**TRA2 (Aldolase-type TIM barrel family protein), Arabidopsis thaliana**

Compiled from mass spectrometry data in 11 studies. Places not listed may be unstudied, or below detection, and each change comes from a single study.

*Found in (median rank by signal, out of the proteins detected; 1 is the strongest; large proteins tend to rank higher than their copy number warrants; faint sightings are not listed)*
- seed	#210 of 4600 (2 studies, 200 to 230)
- leaf trichomes	#380 of 940 (1 study)
- mature pollen	#790 of 3700 (1 study)
- leaf	#750 of 1700 (5 studies, 240 to 1300)

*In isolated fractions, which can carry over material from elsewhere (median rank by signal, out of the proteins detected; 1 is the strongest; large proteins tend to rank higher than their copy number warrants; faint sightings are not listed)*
- cell suspension culture, soluble fraction	#160 of 6000 (1 study)
- seed, monosomes	#250 of 6300 (1 study)
- seed, polysomes	#480 of 5300 (1 study)

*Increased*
- iron deficiency vs control, in rosette leaves of hydroponically grown Arabidopsis thaliana Col-0 plants: 1.6-fold (n=4)
- simultaneous copper and iron deficiency vs control, in rosette leaves of hydroponically grown Arabidopsis thaliana Col-0 plants: 1.6-fold (n=4)
- Cvi-0 vs Col-0, imbibed seeds, monosomal fraction, in seeds of Arabidopsis thaliana accession Cvi-0 vs seeds of Arabidopsis thaliana accession Col-0: 2.9-fold (n=3)
- Cvi-0 vs Col-0, imbibed seeds, polysomal fraction, in seeds of Arabidopsis thaliana accession Cvi-0 vs seeds of Arabidopsis thaliana accession Col-0: 2.1-fold (n=3)
- var1-1 mutant vs wild type, under cold stress at 12 °C, in whole Arabidopsis thaliana plants: 2.1-fold (n=3)

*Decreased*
- 48 h vs 26 h after imbibition, in seeds of Arabidopsis thaliana Col-0: 1.8-fold (n=3)
- 72 h vs 48 h after imbibition, in seeds of Arabidopsis thaliana Col-0: 1.9-fold (n=3)